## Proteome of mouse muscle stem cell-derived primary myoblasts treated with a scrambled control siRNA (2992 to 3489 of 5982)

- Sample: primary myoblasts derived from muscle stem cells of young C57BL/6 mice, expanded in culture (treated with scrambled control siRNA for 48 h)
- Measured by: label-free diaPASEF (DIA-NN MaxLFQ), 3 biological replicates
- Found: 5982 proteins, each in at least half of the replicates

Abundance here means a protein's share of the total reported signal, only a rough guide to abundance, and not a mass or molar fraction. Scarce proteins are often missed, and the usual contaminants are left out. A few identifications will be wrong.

2992. Tbl2 [Q9R099]: 45 ppm
2993. Pgpep1 [Q9ESW8]: 45 ppm
2994. Fnbp1l [Q8K012]: 45 ppm
2995. Knop1 [Q9Z2Q2]: 45 ppm
2996. Cox20 [Q9D7J4]: 45 ppm
2997. Abhd10 [Q6PE15]: 45 ppm
2998. Larp4b [Q6A0A2]: 45 ppm
2999. Ftsj1 [Q8CBC7]: 45 ppm
3000. Znf598 [Q80YR4]: 45 ppm
3001. Mprip [P97434]: 45 ppm
3002. Ankrd28 [Q505D1]: 45 ppm
3003. B4galt1 [P15535]: 45 ppm
3004. Ufl1 [Q8CCJ3]: 45 ppm
3005. Nf1 [Q04690]: 45 ppm
3006. Uqcr10 [Q8R1I1]: 45 ppm
3007. Ube2g1 [P62254]: 45 ppm
3008. Lemd2 [Q6DVA0]: 45 ppm
3009. Yif1b [Q9CX30]: 44 ppm
3010. Stx8 [O88983]: 44 ppm
3011. Fkbp5 [Q64378]: 44 ppm
3012. Peak1 [Q69Z38]: 44 ppm
3013. Hid1 [Q8R1F6]: 44 ppm
3014. Slc12a9 [Q99MR3]: 44 ppm
3015. Styxl2 [Q148W8]: 44 ppm
3016. Abhd11 [Q8K4F5]: 44 ppm
3017. Ubp1 [Q811S7]: 44 ppm
3018. Tia1 [P52912]: 44 ppm
3019. Atf7ip [Q7TT18]: 44 ppm
3020. Rsl24d1 [Q99L28]: 44 ppm
3021. Znf22 [Q9ERU3]: 44 ppm
3022. Mpdz [Q8VBX6]: 44 ppm
3023. Afg2a [Q3UMC0]: 44 ppm
3024. Rasa3 [Q60790]: 44 ppm
3025. Ppan [Q91YU8]: 44 ppm
3026. Abhd16a [Q9Z1Q2]: 44 ppm
3027. Pygo2 [Q3V113]: 44 ppm
3028. Anapc2 [Q8BZQ7]: 44 ppm
3029. Mlec [Q6ZQI3]: 44 ppm
3030. Rbm10 [Q99KG3]: 44 ppm
3031. Aspscr1 [Q8VBT9]: 44 ppm
3032. Frg1 [P97376]: 44 ppm
3033. Nmral1 [Q8K2T1]: 44 ppm
3034. Rabggta [Q9JHK4]: 44 ppm
3035. Rap1gds1 [E9Q912]: 44 ppm
3036. Nup88 [Q8CEC0]: 44 ppm
3037. Pi4k2a [Q2TBE6]: 44 ppm
3038. Dmpk [P54265]: 44 ppm
3039. Exoc6b [A6H5Z3]: 44 ppm
3040. Mark3 [Q03141]: 44 ppm
3041. Brd2 [Q7JJ13]: 44 ppm
3042. Atg101 [Q9D8Z6]: 44 ppm
3043. Aldh3b1 [Q80VQ0]: 44 ppm
3044. Faf1 [P54731]: 44 ppm
3045. Ascc3 [E9PZJ8]: 44 ppm
3046. Taf10 [Q8K0H5]: 44 ppm
3047. Cebpz [A0A0R4J046]: 44 ppm
3048. Tollip [Q9QZ06]: 44 ppm
3049. Dnajc9 [Q91WN1]: 44 ppm
3050. Q9D7E4 – UPF0449 protein C19orf25 homolog: 44 ppm
3051. Scoc [Q78YZ6]: 44 ppm
3052. Ppox [P51175]: 44 ppm
3053. Maged2 [Q9ER67]: 44 ppm
3054. Hspa2 [P17156]: 44 ppm
3055. Smcr8 [Q3UMB5]: 44 ppm
3056. Mtif2 [Q91YJ5]: 43 ppm
3057. Tg [O08710]: 43 ppm
3058. Isoc2a [P85094]: 43 ppm
3059. Swap70 [Q6A028]: 43 ppm
3060. Nagk [Q9QZ08]: 43 ppm
3061. Plxna1 [P70206]: 43 ppm
3062. Slc27a4 [Q91VE0]: 43 ppm
3063. Ston1 [Q8CDJ8]: 43 ppm
3064. Elp6 [Q8BK75]: 43 ppm
3065. Mia3 [Q8BI84]: 43 ppm
3066. Fah [P35505]: 43 ppm
3067. Brd8 [Q8R3B7]: 43 ppm
3068. Acaca [Q5SWU9]: 43 ppm
3069. Col1a2 [Q01149]: 43 ppm
3070. Tmem11 [Q8BK08]: 43 ppm
3071. Rfc2 [Q9WUK4]: 43 ppm
3072. Naf1 [Q3UMQ8]: 43 ppm
3073. Sun1 [Q9D666]: 43 ppm
3074. Cpsf3 [Q9QXK7]: 43 ppm
3075. Rgl3 [Q3UYI5]: 43 ppm
3076. Glt8d1 [Q6NSU3]: 43 ppm
3077. Lztfl1 [Q9JHQ5]: 43 ppm
3078. Stim2 [P83093]: 43 ppm
3079. Atl3 [Q91YH5]: 43 ppm
3080. Gclc [P97494]: 43 ppm
3081. Scrib [Q80U72]: 43 ppm
3082. Spout1 [Q3UHX9]: 43 ppm
3083. Stag2 [O35638]: 43 ppm
3084. Ddx49 [Q4FZF3]: 43 ppm
3085. Sbf1 [Q6ZPE2]: 43 ppm
3086. Errfi1 [Q99JZ7]: 43 ppm
3087. Chchd5 [Q9CQP3]: 43 ppm
3088. Upf2 [A2AT37]: 43 ppm
3089. Kifc1 [Q9QWT9]: 43 ppm
3090. Dync1li2 [Q6PDL0]: 43 ppm
3091. Trim56 [A0A0R4J0Q6]: 43 ppm
3092. Usp48 [A2ALR9]: 43 ppm
3093. Ikbkg [O88522]: 43 ppm
3094. Ankzf1 [Q80UU1]: 43 ppm
3095. Acp6 [Q8BP40]: 43 ppm
3096. Ugcg [O88693]: 43 ppm
3097. Prcc [Q9EQC8]: 43 ppm
3098. Prc1 [Q99K43]: 43 ppm
3099. Vcpkmt [Q8C436]: 43 ppm
3100. Col3a1 [P08121]: 43 ppm
3101. Clybl [Q8R4N0]: 43 ppm
3102. Znhit6 [Q3UFB2]: 43 ppm
3103. Dnaja3 [Q99M87]: 43 ppm
3104. Cwc15 [Q9JHS9]: 42 ppm
3105. Kti12 [Q9D1R2]: 42 ppm
3106. Creb1 [Q01147]: 42 ppm
3107. Guk1 [Q64520]: 42 ppm
3108. Cryzl1 [Q921W4]: 42 ppm
3109. Thbs4 [Q9Z1T2]: 42 ppm
3110. Arfgap3 [Q9D8S3]: 42 ppm
3111. Basp1 [Q91XV3]: 42 ppm
3112. Mrpl30 [Q9D7N6]: 42 ppm
3113. Ptpn1 [P35821]: 42 ppm
3114. Wdr37 [Q8CBE3]: 42 ppm
3115. Zbtb8os [Q505B7]: 42 ppm
3116. Ddx28 [Q9CWT6]: 42 ppm
3117. Mnat1 [P51949]: 42 ppm
3118. Polr1f [Q78WZ7]: 42 ppm
3119. Ints5 [Q8CHT3]: 42 ppm
3120. Ptp4a2 [O70274]: 42 ppm
3121. Aqr [Q8CFQ3]: 42 ppm
3122. Xpot [Q9CRT8]: 42 ppm
3123. Mtr [A6H5Y3]: 42 ppm
3124. Cnot2 [Q8C5L3]: 42 ppm
3125. Arhgap35 [Q91YM2]: 42 ppm
3126. Gm2a [Q60648]: 42 ppm
3127. Mrpl35 [Q9CQL6]: 42 ppm
3128. Osbpl11 [Q8CI95]: 42 ppm
3129. Herc1 [E9PZP8]: 42 ppm
3130. Tmem120a [Q8C1E7]: 42 ppm
3131. Trim32 [Q8CH72]: 42 ppm
3132. Cdk9 [Q99J95]: 42 ppm
3133. Tex10 [Q3URQ0]: 42 ppm
3134. Dnm1 [P39053]: 42 ppm
3135. Rrp7a [Q9D1C9]: 42 ppm
3136. Mef2a/Mef2d/Mef2c [Q60929]: 42 ppm
3137. Edem3 [Q2HXL6]: 42 ppm
3138. Rbm7 [Q9CQT2]: 42 ppm
3139. Tbce [Q8CIV8]: 42 ppm
3140. Sntb2 [Q61235]: 42 ppm
3141. Ldlr [P35951]: 42 ppm
3142. Impdh1 [P50096]: 42 ppm
3143. Zc3h11a [Q6NZF1]: 42 ppm
3144. Mtarc2 [Q922Q1]: 42 ppm
3145. Atp2a1 [Q8R429]: 42 ppm
3146. Sin3a [Q60520]: 42 ppm
3147. Fam120c [Q8C3F2]: 42 ppm
3148. Cnot3 [Q8K0V4]: 42 ppm
3149. Hdac6 [Q9Z2V5]: 42 ppm
3150. Pvr [Q8K094]: 42 ppm
3151. Ube2h [P62257]: 42 ppm
3152. Gnb4 [P29387]: 41 ppm
3153. Mis12 [Q9CY25]: 41 ppm
3154. Alcam [Q61490]: 41 ppm
3155. Tomm7 [Q9D173]: 41 ppm
3156. Triap1 [Q9D8Z2]: 41 ppm
3157. Itpr3 [P70227]: 41 ppm
3158. Cp [Q61147]: 41 ppm
3159. Kif23 [E9Q5G3]: 41 ppm
3160. Ipo8 [Q7TMY7]: 41 ppm
3161. Gnaq [P21279]: 41 ppm
3162. Trmt1 [Q3TX08]: 41 ppm
3163. Pdcd2 [P46718]: 41 ppm
3164. Cggbp1 [Q8BHG9]: 41 ppm
3165. Gnpda1 [O88958]: 41 ppm
3166. Stt3b [Q3TDQ1]: 41 ppm
3167. Ifi47 [Q61635]: 41 ppm
3168. Polr1b [P70700]: 41 ppm
3169. Lrrn1 [Q61809]: 41 ppm
3170. Mrpl32 [Q9DCI9]: 41 ppm
3171. Tmem126a [Q9D8Y1]: 41 ppm
3172. Rbm5 [Q91YE7]: 41 ppm
3173. Q8WUR0 – Protein C19orf12 homolog: 41 ppm
3174. Wdr6 [Q99ME2]: 41 ppm
3175. Gid8 [Q9D7M1]: 41 ppm
3176. Hspa12a [Q8K0U4]: 41 ppm
3177. Rab24 [P35290]: 41 ppm
3178. Camkk1 [Q8VBY2]: 41 ppm
3179. Zwilch [G3X9Z0]: 41 ppm
3180. Nnmt [O55239]: 41 ppm
3181. QNG1 [G3X8U3]: 41 ppm
3182. Tbl1x [Q9QXE7]: 41 ppm
3183. Morf4l1 [P60762]: 41 ppm
3184. Ssu72 [Q9CY97]: 41 ppm
3185. Mdc1 [Q5PSV9]: 41 ppm
3186. Rps19bp1 [Q8C6B9]: 41 ppm
3187. Aup1 [P70295]: 41 ppm
3188. Lemd3 [Q9WU40]: 41 ppm
3189. Mapkap1 [Q8BKH7]: 41 ppm
3190. Rnf126 [Q91YL2]: 41 ppm
3191. Tbk1 [Q9WUN2]: 41 ppm
3192. Med23 [Q80YQ2]: 41 ppm
3193. Atg4b [Q8BGE6]: 41 ppm
3194. Bptf [A2A654]: 41 ppm
3195. Uprt [B1AVZ0]: 41 ppm
3196. Cpd [O89001]: 41 ppm
3197. Lamtor5 [Q9D1L9]: 41 ppm
3198. Pola2 [P33611]: 40 ppm
3199. Tp53rkb [Q99PW4]: 40 ppm
3200. Ppp1r10 [Q80W00]: 40 ppm
3201. Gpkow [Q56A08]: 40 ppm
3202. Polb [Q8K409]: 40 ppm
3203. Ppp6r3 [Q922D4]: 40 ppm
3204. Polr1a [O35134]: 40 ppm
3205. Zc3h14 [Q8BJ05]: 40 ppm
3206. Mrps25 [Q9D125]: 40 ppm
3207. Fads1 [Q920L1]: 40 ppm
3208. Znf638 [Q61464]: 40 ppm
3209. Ankrd17 [Q99NH0]: 40 ppm
3210. Bltp3b [A2RSJ4]: 40 ppm
3211. Timm10b [Q9WV96]: 40 ppm
3212. Nampt [Q99KQ4]: 40 ppm
3213. Smarcad1 [Q04692]: 40 ppm
3214. Unc45a [Q99KD5]: 40 ppm
3215. Plk1 [Q07832]: 40 ppm
3216. Map1lc3b [Q9CQV6]: 40 ppm
3217. Trappc5 [Q9CQA1]: 40 ppm
3218. Chrna1 [P04756]: 40 ppm
3219. Ndufaf7 [Q9CWG8]: 40 ppm
3220. Rhot2 [Q8JZN7]: 40 ppm
3221. Pals2 [Q9JLB0]: 40 ppm
3222. Mrpl13 [Q9D1P0]: 40 ppm
3223. Fam177a1 [Q8BR63]: 40 ppm
3224. Sh3glb2 [Q8R3V5]: 40 ppm
3225. Ube3a [O08759]: 40 ppm
3226. Etv6 [P97360]: 40 ppm
3227. Erlec1 [Q8VEH8]: 40 ppm
3228. Ahctf1 [Q8CJF7]: 40 ppm
3229. Fam114a2 [Q8VE88]: 40 ppm
3230. Wipf1 [Q8K1I7]: 40 ppm
3231. Scamp1 [Q8K021]: 40 ppm
3232. Ythdc1 [E9Q5K9]: 40 ppm
3233. Pccb [Q99MN9]: 40 ppm
3234. Ctrl [Q9ER05]: 40 ppm
3235. Mdp1 [Q9D967]: 40 ppm
3236. Necap1 [Q9CR95]: 40 ppm
3237. Nsun4 [Q9CZ57]: 40 ppm
3238. Morc2a [Q69ZX6]: 40 ppm
3239. Rngtt [O55236]: 40 ppm
3240. Ergic3 [Q9CQE7]: 40 ppm
3241. Znf593 [Q9DB42]: 40 ppm
3242. Optn [Q8K3K8]: 40 ppm
3243. Prune1 [Q8BIW1]: 40 ppm
3244. P3h4 [Q8K2B0]: 40 ppm
3245. Cog7 [Q3UM29]: 40 ppm
3246. Bud23 [Q9CY21]: 40 ppm
3247. Cbr4 [Q91VT4]: 40 ppm
3248. Mphosph10 [Q810V0]: 40 ppm
3249. Gmds [Q8K0C9]: 39 ppm
3250. Sbno1 [Q689Z5]: 39 ppm
3251. Gemin7 [Q9CWY4]: 39 ppm
3252. Ndufb8 [Q9D6J5]: 39 ppm
3253. Haus5 [Q9D786]: 39 ppm
3254. Nub1 [P54729]: 39 ppm
3255. Odr4 [Q4PJX1]: 39 ppm
3256. Dhx36 [Q8VHK9]: 39 ppm
3257. Patl1 [Q3TC46]: 39 ppm
3258. Stat5a/Stat5b [P42230]: 39 ppm
3259. Ift22 [Q9DAI2]: 39 ppm
3260. Rangrf [Q9JIB0]: 39 ppm
3261. Mical1 [Q8VDP3]: 39 ppm
3262. Ptar1 [A0A494B9V8]: 39 ppm
3263. Cyrib [Q921M7]: 39 ppm
3264. Zdhhc21 [Q9D270]: 39 ppm
3265. Nkiras2 [Q9CR56]: 39 ppm
3266. Aldh4a1 [Q8CHT0]: 39 ppm
3267. Vwa8 [Q8CC88]: 39 ppm
3268. Pfkp [Q9WUA3]: 39 ppm
3269. Nosip [Q9D6T0]: 39 ppm
3270. Gdpd1 [Q9CRY7]: 39 ppm
3271. Git1 [Q68FF6]: 39 ppm
3272. Sema3e [P70275]: 39 ppm
3273. Timm23 [Q9WTQ8]: 39 ppm
3274. Arl6 [O88848]: 39 ppm
3275. Ctsz [Q9WUU7]: 39 ppm
3276. Nup58 [Q8R332]: 39 ppm
3277. Ehbp1l1 [Q99MS7]: 39 ppm
3278. Isyna1 [Q9JHU9]: 39 ppm
3279. Ppp4r3a [Q6P2K6]: 39 ppm
3280. Wwtr1 [Q9EPK5]: 39 ppm
3281. Xpo4 [Q9ESJ0]: 39 ppm
3282. Hip1r [Q9JKY5]: 39 ppm
3283. Ddx41 [Q91VN6]: 39 ppm
3284. Gnpat [P98192]: 39 ppm
3285. Aida [Q8C4Q6]: 39 ppm
3286. Sptlc1 [O35704]: 39 ppm
3287. Mindy3 [Q9CV28]: 39 ppm
3288. Rem2 [E9Q4D5]: 39 ppm
3289. Foxk1 [P42128]: 39 ppm
3290. Anapc5 [Q8BTZ4]: 39 ppm
3291. Znf787 [Q8BIF9]: 39 ppm
3292. Lin7c [O88952]: 39 ppm
3293. Vps16 [Q920Q4]: 39 ppm
3294. Wdr35 [Q8BND3]: 39 ppm
3295. Smg9 [Q9DB90]: 39 ppm
3296. Ahdc1 [Q6PAL7]: 39 ppm
3297. Epb41l1 [A2AUK8]: 39 ppm
3298. Ifi204 [P0DOV2]: 39 ppm
3299. Cux1 [P53564]: 39 ppm
3300. Trmt11 [E9QKG3]: 39 ppm
3301. Chrnd [P02716]: 39 ppm
3302. Stom [P54116]: 39 ppm
3303. Rdh11 [Q9QYF1]: 39 ppm
3304. Cwf19l1 [Q8CI33]: 39 ppm
3305. Gpsm1 [Q6IR34]: 39 ppm
3306. Gne [Q91WG8]: 39 ppm
3307. Rbm19 [Q8R3C6]: 39 ppm
3308. Rab23 [Q9D4I9]: 39 ppm
3309. Agl [F8VPN4]: 39 ppm
3310. Sirt2 [Q8VDQ8]: 39 ppm
3311. Zc3hav1 [D3Z5I1]: 39 ppm
3312. Pisd [Q8BSF4]: 39 ppm
3313. Mrc2 [Q64449]: 38 ppm
3314. S100a16 [Q9D708]: 38 ppm
3315. Pom121 [Q8K3Z9]: 38 ppm
3316. Bcas3 [Q8CCN5]: 38 ppm
3317. Polr3c [Q9D483]: 38 ppm
3318. Atp5mj [P56379]: 38 ppm
3319. Nsdhl [Q9R1J0]: 38 ppm
3320. Atg16l1 [Q8C0J2]: 38 ppm
3321. Rrp1 [P56183]: 38 ppm
3322. Spag7 [Q7TNE3]: 38 ppm
3323. Ppwd1 [Q8CEC6]: 38 ppm
3324. Trip6 [Q9Z1Y4]: 38 ppm
3325. Utp11 [Q9CZJ1]: 38 ppm
3326. Aldh7a1 [Q9DBF1]: 38 ppm
3327. Tigar [Q8BZA9]: 38 ppm
3328. Atm [Q62388]: 38 ppm
3329. Ogfr [Q99PG2]: 38 ppm
3330. Tmod1 [P49813]: 38 ppm
3331. Cr1l [Q64735]: 38 ppm
3332. Camk1 [Q91YS8]: 38 ppm
3333. Chp1 [P61022]: 38 ppm
3334. Fblim1 [Q71FD7]: 38 ppm
3335. Galnt1 [O08912]: 38 ppm
3336. Lrrc20 [Q8CI70]: 38 ppm
3337. Rbms2 [Q8VC70]: 38 ppm
3338. Smpd4 [Q6ZPR5]: 38 ppm
3339. Lyrm2 [Q8R033]: 38 ppm
3340. Htatsf1 [Q8BGC0]: 38 ppm
3341. Numbl [O08919]: 38 ppm
3342. Tars2 [Q3UQ84]: 38 ppm
3343. Cog1 [Q9Z160]: 38 ppm
3344. Thoc5 [Q8BKT7]: 38 ppm
3345. Prrx1/Prrx2 [P63013]: 38 ppm
3346. Stk25 [Q9Z2W1]: 38 ppm
3347. Sptlc2 [P97363]: 38 ppm
3348. Septin5 [Q9Z2Q6]: 38 ppm
3349. Plscr3 [Q9JIZ9]: 38 ppm
3350. Ylpm1 [D3YWX2]: 38 ppm
3351. Slc44a1 [Q6X893]: 38 ppm
3352. Ankrd46 [Q8BTZ5]: 38 ppm
3353. Zdhhc13 [Q9CWU2]: 38 ppm
3354. Txlna [Q6PAM1]: 38 ppm
3355. Ctsl [P06797]: 38 ppm
3356. Tacc3 [Q9JJ11]: 38 ppm
3357. Sash1 [P59808]: 38 ppm
3358. Timm22 [Q9CQ85]: 38 ppm
3359. Ndufb3 [Q9CQZ6]: 37 ppm
3360. Vps41 [Q5KU39]: 37 ppm
3361. Chmp1a [Q921W0]: 37 ppm
3362. Ankrd52 [Q8BTI7]: 37 ppm
3363. Prim2 [P33610]: 37 ppm
3364. Aif1l [Q9EQX4]: 37 ppm
3365. Xpnpep3 [B7ZMP1]: 37 ppm
3366. Cdc16 [Q8R349]: 37 ppm
3367. Steap3 [Q8CI59]: 37 ppm
3368. Riok2 [Q9CQS5]: 37 ppm
3369. Ctcf [Q61164]: 37 ppm
3370. Rps6ka4 [Q9Z2B9]: 37 ppm
3371. Mon2 [Q80TL7]: 37 ppm
3372. Setdb1 [O88974]: 37 ppm
3373. Naa12 [Q9CQX6]: 37 ppm
3374. Rbms1 [E9PZ21]: 37 ppm
3375. Sec22a [Q8BH47]: 37 ppm
3376. Mms19 [Q9D071]: 37 ppm
3377. Smdt1 [Q9DB10]: 37 ppm
3378. Hectd3 [Q3U487]: 37 ppm
3379. Stat6 [P52633]: 37 ppm
3380. FRRS1 [Q8K385]: 37 ppm
3381. Kri1 [V9GXJ9]: 37 ppm
3382. Six4 [Q61321]: 37 ppm
3383. Gtf2b [P62915]: 37 ppm
3384. Prrc2b [Q7TPM1]: 37 ppm
3385. Slc7a6 [Q8BGK6]: 37 ppm
3386. Ccdc86 [Q9JJ89]: 37 ppm
3387. Acp2 [P24638]: 37 ppm
3388. Chaf1a [Q9QWF0]: 37 ppm
3389. Hspg2 [E9PZ16]: 37 ppm
3390. Zfand6 [Q9DCH6]: 37 ppm
3391. Mbd3 [Q9Z2D8]: 37 ppm
3392. Pdk3 [Q922H2]: 37 ppm
3393. Med17 [Q8VCD5]: 37 ppm
3394. Plcg1 [Q62077]: 37 ppm
3395. Mak16 [Q8BGS0]: 37 ppm
3396. Rwdd4 [Q9CPR1]: 37 ppm
3397. Necap2 [Q9D1J1]: 37 ppm
3398. Plekhh2 [Q8C115]: 37 ppm
3399. Osgep [A0A0R4J1Y3]: 37 ppm
3400. Ptgfrn [Q9WV91]: 37 ppm
3401. Specc1l [Q2KN98]: 37 ppm
3402. Gsk3a [Q2NL51]: 37 ppm
3403. Sil1 [Q9EPK6]: 37 ppm
3404. Isca2 [Q9DCB8]: 37 ppm
3405. Ppfia1 [B2RXQ2]: 36 ppm
3406. Nudt12 [Q9DCN1]: 36 ppm
3407. Gsdme [Q9Z2D3]: 36 ppm
3408. Ccdc137 [Q8R0K4]: 36 ppm
3409. Antxr2 [Q6DFX2]: 36 ppm
3410. Orc4 [O88708]: 36 ppm
3411. Hs1bp3 [Q3TC93]: 36 ppm
3412. Akt2 [Q60823]: 36 ppm
3413. Q9CYI0 – Protein Njmu-R1: 36 ppm
3414. Gpatch11 [Q3UFS4]: 36 ppm
3415. Nelfb [Q8C4Y3]: 36 ppm
3416. Q80X32 – UPF0461 protein C5orf24 homolog: 36 ppm
3417. Frmd4a [Q8BIE6]: 36 ppm
3418. Plgrkt [Q9D3P8]: 36 ppm
3419. Gtf2e1 [Q9D0D5]: 36 ppm
3420. Rheb [Q921J2]: 36 ppm
3421. Tor2a [Q8R1J9]: 36 ppm
3422. Cog5 [Q8C0L8]: 36 ppm
3423. Golga7 [Q91W53]: 36 ppm
3424. Src [P05480]: 36 ppm
3425. Nedd1 [P33215]: 36 ppm
3426. Nt5dc1 [Q8C5P5]: 36 ppm
3427. Mphosph6 [Q9D1Q1]: 36 ppm
3428. Dnajb12 [Q9QYI4]: 36 ppm
3429. Pdpr [Q7TSQ8]: 36 ppm
3430. Arhgef12 [Q8R4H2]: 36 ppm
3431. Naa35 [Q6PHQ8]: 36 ppm
3432. Ttc1 [Q91Z38]: 36 ppm
3433. Prkag1 [O54950]: 36 ppm
3434. Ints1 [Q6P4S8]: 36 ppm
3435. Trrap [A0A1D5RLL4]: 36 ppm
3436. Vezf1 [Q5SXC4]: 36 ppm
3437. Phldb2 [Q8K1N2]: 36 ppm
3438. Pip4k2b [Q80XI4]: 36 ppm
3439. Phc2 [Q9QWH1]: 36 ppm
3440. Mlkl [Q9D2Y4]: 36 ppm
3441. Svil [E9Q3Z5]: 36 ppm
3442. Paat [Q9D2Q3]: 36 ppm
3443. Crlf3 [Q9Z2L7]: 36 ppm
3444. Bloc1s4 [Q8VED2]: 36 ppm
3445. Itm2a [Q61500]: 36 ppm
3446. Carnmt1 [Q80UY1]: 36 ppm
3447. Gtf2f2 [Q8R0A0]: 36 ppm
3448. Ndn [P25233]: 36 ppm
3449. Edc3 [Q8K2D3]: 36 ppm
3450. Pithd1 [Q8BWR2]: 36 ppm
3451. Ehd2 [Q8BH64]: 36 ppm
3452. Hells [Q60848]: 36 ppm
3453. Mki67 [E9PVX6]: 36 ppm
3454. Skic3 [F8VPK0]: 36 ppm
3455. Acsl5 [Q8JZR0]: 36 ppm
3456. Rabgef1 [Q9JM13]: 36 ppm
3457. Chmp2a [Q9DB34]: 36 ppm
3458. Wtap [Q9ER69]: 36 ppm
3459. Neb [A0A571BF46]: 36 ppm
3460. Rfc3 [Q8R323]: 35 ppm
3461. Stat1 [P42225]: 35 ppm
3462. Polr3f [Q921X6]: 35 ppm
3463. Ankle2 [Q6P1H6]: 35 ppm
3464. Galk2 [Q68FH4]: 35 ppm
3465. Stx4 [P70452]: 35 ppm
3466. Xpo7 [Q9EPK7]: 35 ppm
3467. S2bpcox16 [E9PVN6]: 35 ppm
3468. Ints9 [Q8K114]: 35 ppm
3469. Cdk5rap3 [Q99LM2]: 35 ppm
3470. Mrtfb [P59759]: 35 ppm
3471. Phldb1 [Q6PDH0]: 35 ppm
3472. Nsmce4a [G3XA30]: 35 ppm
3473. Utp3 [Q9JI13]: 35 ppm
3474. Tk1 [P04184]: 35 ppm
3475. Afdn [Q9QZQ1]: 35 ppm
3476. Mtmr10 [Q7TPM9]: 35 ppm
3477. Ampd3 [O08739]: 35 ppm
3478. Eipr1 [Q8K0G5]: 35 ppm
3479. Abr [Q5SSL4]: 35 ppm
3480. Ppil4 [Q9CXG3]: 35 ppm
3481. Ears2 [Q9CXJ1]: 35 ppm
3482. Arsb [P50429]: 35 ppm
3483. Vcpip1 [Q8CDG3]: 35 ppm
3484. Mipep [A6H611]: 35 ppm
3485. Ufsp2 [Q99K23]: 35 ppm
3486. Fkbp15 [Q6P9Q6]: 35 ppm
3487. Nudt19 [P11930]: 35 ppm
3488. Leo1 [Q5XJE5]: 35 ppm
3489. Nsd2 [Q8BVE8]: 35 ppm